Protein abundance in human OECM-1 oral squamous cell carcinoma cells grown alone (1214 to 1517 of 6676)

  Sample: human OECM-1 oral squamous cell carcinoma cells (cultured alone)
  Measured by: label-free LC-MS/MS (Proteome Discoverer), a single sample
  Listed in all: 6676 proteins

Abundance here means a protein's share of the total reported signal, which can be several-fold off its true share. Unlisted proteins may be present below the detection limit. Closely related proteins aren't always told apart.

gene_name,protein_name,amount (ppm)
FTH1,Ferritin heavy chain,110
CTNNBL1,Beta-catenin-like protein 1,110
LRRC1,Leucine-rich repeat-containing protein 1,110
SYNJ2BP,Synaptojanin-2-binding protein,110
SEC63,Translocation protein SEC63 homolog,110
MRPS27,Small ribosomal subunit protein mS27,110
TCEA1,Transcription elongation factor A protein 1,110
USP47,Ubiquitin carboxyl-terminal hydrolase 47,110
ELOB,Elongin-B,110
ARL8B,ADP-ribosylation factor-like protein 8B,110
DNAJB12,DnaJ homolog subfamily B member 12,110
TBL2,Transducin beta-like protein 2,110
IPO4,Importin-4,110
RELA,Transcription factor p65,110
LGALS3BP,Galectin-3-binding protein,110
RAB21,Ras-related protein Rab-21,110
PKN2,Serine/threonine-protein kinase N2,110
YME1L1,ATP-dependent zinc metalloprotease YME1L1,110
LMAN1,Protein ERGIC-53,110
APEH,Acylamino-acid-releasing enzyme,110
GALE,UDP-glucose 4-epimerase,110
RPS29,Small ribosomal subunit protein uS14,110
PRDX5,"Peroxiredoxin-5, mitochondrial",110
SPINT1,Kunitz-type protease inhibitor 1,110
CPSF7,Cleavage and polyadenylation specificity factor subunit 7,110
GGCT,Gamma-glutamylcyclotransferase,110
SNX1,Sorting nexin-1,110
MAPK14,Mitogen-activated protein kinase 14,110
MRPS7,Small ribosomal subunit protein uS7m,110
PGM3,Phosphoacetylglucosamine mutase,110
SPAG9,C-Jun-amino-terminal kinase-interacting protein 4,110
NAE1,NEDD8-activating enzyme E1 regulatory subunit,110
SCARB2,Lysosome membrane protein 2,110
TGFBI,Transforming growth factor-beta-induced protein ig-h3,110
SRSF6,Serine/arginine-rich splicing factor 6,110
HERC4,Probable E3 ubiquitin-protein ligase HERC4,100
SGTA,Small glutamine-rich tetratricopeptide repeat-containing protein alpha,100
MCCC2,"Methylcrotonoyl-CoA carboxylase beta chain, mitochondrial",100
POLR2A,DNA-directed RNA polymerase II subunit RPB1,100
USP24,Ubiquitin carboxyl-terminal hydrolase 24,100
LAMB1,Laminin subunit beta-1,100
DNAJB11,DnaJ homolog subfamily B member 11,100
XPNPEP1,Xaa-Pro aminopeptidase 1,100
GFM1,"Elongation factor G, mitochondrial",100
PEF1,Peflin,100
CNDP2,Cytosolic non-specific dipeptidase,100
EIF3K,Eukaryotic translation initiation factor 3 subunit K,100
GNB2,Guanine nucleotide-binding protein G(I)/G(S)/G(T) subunit beta-2,100
SMU1,WD40 repeat-containing protein SMU1,100
YLPM1,YLP motif-containing protein 1,100
PCMT1,Protein-L-isoaspartate(D-aspartate) O-methyltransferase,100
TFG,Protein TFG,100
KIF2C,Kinesin-like protein KIF2C,100
SLK,STE20-like serine/threonine-protein kinase,100
NTMT1,N-terminal Xaa-Pro-Lys N-methyltransferase 1,100
PCYOX1,Prenylcysteine oxidase 1,100
CLIP1,CAP-Gly domain-containing linker protein 1,100
NSFL1C,NSFL1 cofactor p47,100
RECQL,ATP-dependent DNA helicase Q1,100
SART1,U4/U6.U5 tri-snRNP-associated protein 1,100
LUC7L2,Putative RNA-binding protein Luc7-like 2,100
ZC3H15,Zinc finger CCCH domain-containing protein 15,100
ATP6AP2,Renin receptor,100
TPX2,Targeting protein for Xklp2,100
DST,Dystonin,100
REEP5,Receptor expression-enhancing protein 5,100
DDX50,ATP-dependent RNA helicase DDX50,100
CDK2,Cyclin-dependent kinase 2,100
ITGA2,Integrin alpha-2,100
THOC2,THO complex subunit 2,100
DHRS7,Dehydrogenase/reductase SDR family member 7,100
BYSL,Bystin,100
PPME1,Protein phosphatase methylesterase 1,100
SH3GLB2,Endophilin-B2,100
SEPHS1,"Selenide, water dikinase 1",100
PPP1R13L,RelA-associated inhibitor,100
WDR82,WD repeat-containing protein 82,100
NHERF1,Na(+)/H(+) exchange regulatory cofactor NHE-RF1,100
SNRPE,Small nuclear ribonucleoprotein E,100
DDX27,Probable ATP-dependent RNA helicase DDX27,99
MEAK7,MTOR-associated protein MEAK7,99
H2BC20P,Putative histone H2B type 2-C,99
GALNT7,N-acetylgalactosaminyltransferase 7,99
HTATSF1,17S U2 SnRNP complex component HTATSF1,99
TIPRL,TIP41-like protein,99
DAP3,Small ribosomal subunit protein mS29,98
HMOX2,Heme oxygenase 2,98
SLIRP,"SRA stem-loop-interacting RNA-binding protein, mitochondrial",98
ASAP2,"Arf-GAP with SH3 domain, ANK repeat and PH domain-containing protein 2",98
ERGIC1,Endoplasmic reticulum-Golgi intermediate compartment protein 1,98
SPCS2,Signal peptidase complex subunit 2,98
P3H2,Prolyl 3-hydroxylase 2,98
DENR,Density-regulated protein,98
NUP153,Nuclear pore complex protein Nup153,98
TMED7,Transmembrane emp24 domain-containing protein 7,97
SRPRA,Signal recognition particle receptor subunit alpha,97
VBP1,Prefoldin subunit 3,97
MCMBP,Mini-chromosome maintenance complex-binding protein,97
PPM1G,Protein phosphatase 1G,96
KRT2,"Keratin, type II cytoskeletal 2 epidermal",96
DHPS,Deoxyhypusine synthase,96
USP9X,Ubiquitin carboxyl-terminal hydrolase 9X,96
CD151,CD151 antigen,96
ACOX1,Peroxisomal acyl-coenzyme A oxidase 1,96
LUZP1,Leucine zipper protein 1,96
RUFY1,RUN and FYVE domain-containing protein 1,95
STXBP2,Syntaxin-binding protein 2,95
SUCLG1,"Succinate--CoA ligase [ADP/GDP-forming] subunit alpha, mitochondrial",95
KIF11,Kinesin-like protein KIF11,95
ARFGAP1,ADP-ribosylation factor GTPase-activating protein 1,95
CFL2,Cofilin-2,95
P4HA2,Prolyl 4-hydroxylase subunit alpha-2,95
HECTD1,E3 ubiquitin-protein ligase HECTD1,95
UFD1,Ubiquitin recognition factor in ER-associated degradation protein 1,95
PSMG1,Proteasome assembly chaperone 1,94
ARPC5,Actin-related protein 2/3 complex subunit 5,94
NOP58,Nucleolar protein 58,94
SMARCA4,SWI/SNF-related matrix-associated actin-dependent regulator of chromatin subfamily A member 4,94
ARL6IP1,ADP-ribosylation factor-like protein 6-interacting protein 1,93
RIC8A,Chaperone Ric-8A,93
NPTN,Neuroplastin,93
SAFB2,Scaffold attachment factor B2,93
CSNK1A1,Casein kinase I isoform alpha,93
CSNK2B,Casein kinase II subunit beta,93
RIGI,Antiviral innate immune response receptor RIG-I,93
UBE2D3,Ubiquitin-conjugating enzyme E2 D3,93
PICALM,Phosphatidylinositol-binding clathrin assembly protein,93
APIP,Methylthioribulose-1-phosphate dehydratase,92
ERMP1,Endoplasmic reticulum metallopeptidase 1,92
MANF,Mesencephalic astrocyte-derived neurotrophic factor,92
CYRIB,CYFIP-related Rac1 interactor B,92
RAP1GDS1,Rap1 GTPase-GDP dissociation stimulator 1,92
SPTLC1,Serine palmitoyltransferase 1,92
LMAN2L,VIP36-like protein,92
SMCHD1,Structural maintenance of chromosomes flexible hinge domain-containing protein 1,91
IMPDH1,Inosine-5'-monophosphate dehydrogenase 1,91
PAPSS1,Bifunctional 3'-phosphoadenosine 5'-phosphosulfate synthase 1,91
ALAS1,"5-aminolevulinate synthase, non-specific, mitochondrial",91
CPSF6,Cleavage and polyadenylation specificity factor subunit 6,91
STK24,Serine/threonine-protein kinase 24,91
AASDHPPT,L-aminoadipate-semialdehyde dehydrogenase-phosphopantetheinyl transferase,91
PPCS,Phosphopantothenate--cysteine ligase,91
EXOSC2,Exosome complex component RRP4,91
SUPT6H,Transcription elongation factor SPT6,91
H3-7,Histone H3-7,91
RAB3GAP2,Rab3 GTPase-activating protein non-catalytic subunit,91
CYCS,Cytochrome c,90
ITGAV,Integrin alpha-V,90
CUL2,Cullin-2,90
PEG10,Retrotransposon-derived protein PEG10,90
AKT1,RAC-alpha serine/threonine-protein kinase,90
SDCBP,Syntenin-1,90
NFKB1,Nuclear factor NF-kappa-B p105 subunit,90
ALDH16A1,Aldehyde dehydrogenase family 16 member A1,90
MRPL37,Large ribosomal subunit protein mL37,89
AP2A2,AP-2 complex subunit alpha-2,89
ILK,Scaffold protein ILK,89
ATP5PB,"ATP synthase peripheral stalk subunit b, mitochondrial",89
RAB18,Ras-related protein Rab-18,89
PBK,Lymphokine-activated killer T-cell-originated protein kinase,89
DOCK7,Dedicator of cytokinesis protein 7,89
TXNDC17,Thioredoxin domain-containing protein 17,89
GRWD1,Glutamate-rich WD repeat-containing protein 1,89
TRIM21,E3 ubiquitin-protein ligase TRIM21,89
NXF1,Nuclear RNA export factor 1,88
AQR,RNA helicase aquarius,88
ATP2B1,Plasma membrane calcium-transporting ATPase 1,88
EIF2A,Eukaryotic translation initiation factor 2A,88
SLC7A5,Large neutral amino acids transporter small subunit 1,88
RAB1A,Ras-related protein Rab-1A,88
SLC25A13,"Electrogenic aspartate/glutamate antiporter SLC25A13, mitochondrial",88
PITRM1,"Presequence protease, mitochondrial",87
DCTN2,Dynactin subunit 2,87
ZFR,Zinc finger RNA-binding protein,87
RAVER1,Ribonucleoprotein PTB-binding 1,87
BROX,BRO1 domain-containing protein BROX,87
PELP1,"Proline-, glutamic acid- and leucine-rich protein 1",86
EHD2,EH domain-containing protein 2,86
PTGFRN,Prostaglandin F2 receptor negative regulator,86
LPCAT1,Lysophosphatidylcholine acyltransferase 1,86
CELF1,CUGBP Elav-like family member 1,86
NDUFS3,"NADH dehydrogenase [ubiquinone] iron-sulfur protein 3, mitochondrial",86
KPNA4,Importin subunit alpha-3,86
SHMT1,"Serine hydroxymethyltransferase, cytosolic",86
OSTF1,Osteoclast-stimulating factor 1,86
PPIL1,Peptidyl-prolyl cis-trans isomerase-like 1,86
TRNT1,"CCA tRNA nucleotidyltransferase 1, mitochondrial",85
PITHD1,PITH domain-containing protein 1,85
NUP214,Nuclear pore complex protein Nup214,85
NUP50,Nuclear pore complex protein Nup50,85
KDM2A,Lysine-specific demethylase 2A,85
PRCP,Lysosomal Pro-X carboxypeptidase,85
PIGT,GPI-anchor transamidase component PIGT,85
CPD,Carboxypeptidase D,85
PYGB,"Glycogen phosphorylase, brain form",85
SRI,Sorcin,85
GOLM1,Golgi membrane protein 1,85
OSBPL9,Oxysterol-binding protein-related protein 9,84
ENO3,Beta-enolase,84
RPS6KA1,Ribosomal protein S6 kinase alpha-1,84
TMCO1,Calcium load-activated calcium channel,84
RNF40,E3 ubiquitin-protein ligase BRE1B,84
CPOX,"Oxygen-dependent coproporphyrinogen-III oxidase, mitochondrial",84
NUP133,Nuclear pore complex protein Nup133,84
PFDN2,Prefoldin subunit 2,84
ZNF326,DBIRD complex subunit ZNF326,84
MOB1B,MOB kinase activator 1B,84
EWSR1,RNA-binding protein EWS,84
CMBL,Carboxymethylenebutenolidase homolog,84
PAIP1,Polyadenylate-binding protein-interacting protein 1,84
CUL4A,Cullin-4A,84
GOPC,Golgi-associated PDZ and coiled-coil motif-containing protein,84
NUP107,Nuclear pore complex protein Nup107,83
HDAC2,Histone deacetylase 2,83
NIT2,Omega-amidase NIT2,83
NME7,Nucleoside diphosphate kinase homolog 7,83
SF3A2,Splicing factor 3A subunit 2,83
TSNAX,Translin-associated protein X,83
DBNL,Drebrin-like protein,83
FHOD1,FH1/FH2 domain-containing protein 1,83
UROD,Uroporphyrinogen decarboxylase,83
PTCD3,Small ribosomal subunit protein mS39,83
GSK3B,Glycogen synthase kinase-3 beta,83
LAMP2,Lysosome-associated membrane glycoprotein 2,83
HGS,Hepatocyte growth factor-regulated tyrosine kinase substrate,82
DSG2,Desmoglein-2,82
GMPPB,Mannose-1-phosphate guanylyltransferase catalytic subunit beta,82
SNX3,Sorting nexin-3,82
CSTF3,Cleavage stimulation factor subunit 3,82
LRRFIP1,Leucine-rich repeat flightless-interacting protein 1,82
MYG1,MYG1 exonuclease,82
RPS21,Small ribosomal subunit protein eS21,82
ACTN3,Alpha-actinin-3,82
BLMH,Bleomycin hydrolase,82
SNW1,SNW domain-containing protein 1,82
ZNF579,Zinc finger protein 579,82
GBF1,Golgi-specific brefeldin A-resistance guanine nucleotide exchange factor 1,82
BTF3,Transcription factor BTF3,82
SULT1A4,Sulfotransferase 1A4,82
EIF2B4,Translation initiation factor eIF2B subunit delta,82
NCAPH,Condensin complex subunit 2,81
ABCD3,ATP-binding cassette sub-family D member 3,81
TNPO3,Transportin-3,81
PIGS,GPI-anchor transamidase component PIGS,81
NDUFA9,"NADH dehydrogenase [ubiquinone] 1 alpha subcomplex subunit 9, mitochondrial",81
SAP18,Histone deacetylase complex subunit SAP18,81
ANKRD13A,Ankyrin repeat domain-containing protein 13A,81
ELAC2,Zinc phosphodiesterase ELAC protein 2,81
PDHX,"Pyruvate dehydrogenase protein X component, mitochondrial",81
PSMD9,26S proteasome non-ATPase regulatory subunit 9,81
MET,Hepatocyte growth factor receptor,81
SARNP,SAP domain-containing ribonucleoprotein,81
MESD,LRP chaperone MESD,81
P3H1,Prolyl 3-hydroxylase 1,81
YTHDF1,YTH domain-containing family protein 1,80
ADAM9,Disintegrin and metalloproteinase domain-containing protein 9,80
CBFB,Core-binding factor subunit beta,80
RTN3,Reticulon-3,80
CTBP2,C-terminal-binding protein 2,80
PABPN1,Polyadenylate-binding protein 2,80
NAXE,NAD(P)H-hydrate epimerase,80
RRAS,Ras-related protein R-Ras,80
AP1M1,AP-1 complex subunit mu-1,80
DNAJC3,DnaJ homolog subfamily C member 3,80
BCAR1,Breast cancer anti-estrogen resistance protein 1,80
PTK7,Inactive tyrosine-protein kinase 7,80
TCOF1,Treacle protein,80
NFS1,Cysteine desulfurase,80
UBE2V1,Ubiquitin-conjugating enzyme E2 variant 1,80
POLR1C,DNA-directed RNA polymerases I and III subunit RPAC1,79
TOMM22,Mitochondrial import receptor subunit TOM22 homolog,79
LACTB2,Endoribonuclease LACTB2,79
EPCAM,Epithelial cell adhesion molecule,79
NHLRC2,NHL repeat-containing protein 2,79
PHKG2,"Phosphorylase b kinase gamma catalytic chain, liver/testis isoform",79
GCLC,Glutamate--cysteine ligase catalytic subunit,79
NOM1,Nucleolar MIF4G domain-containing protein 1,79
LUC7L3,Luc7-like protein 3,79
IDH3G,"Isocitrate dehydrogenase [NAD] subunit gamma, mitochondrial",78
TBCA,Tubulin-specific chaperone A,78
ZC3HAV1,Zinc finger CCCH-type antiviral protein 1,78
COPS5,COP9 signalosome complex subunit 5,78
SLC16A1,Monocarboxylate transporter 1,78
SCRN1,Secernin-1,78
DUSP3,Dual specificity protein phosphatase 3,78
TTC4,Tetratricopeptide repeat protein 4,78
MACROH2A1,Core histone macro-H2A.1,78
PITPNA,Phosphatidylinositol transfer protein alpha isoform,78
LYPLA1,Acyl-protein thioesterase 1,77
IST1,IST1 homolog,77
TIMM50,Mitochondrial import inner membrane translocase subunit TIM50,77
OXSR1,Serine/threonine-protein kinase OSR1,77
MRPS34,Small ribosomal subunit protein mS34,77
GALK1,Galactokinase,77
ANP32E,Acidic leucine-rich nuclear phosphoprotein 32 family member E,77
AKR1C3,Aldo-keto reductase family 1 member C3,77
UBTF,Nucleolar transcription factor 1,77
IRF2BP2,Interferon regulatory factor 2-binding protein 2,77
MEMO1,Protein MEMO1,77
TBCD,Tubulin-specific chaperone D,77
RRAS2,Ras-related protein R-Ras2,77
EHD4,EH domain-containing protein 4,77
CNBP,CCHC-type zinc finger nucleic acid binding protein,77
CAST,Calpastatin,76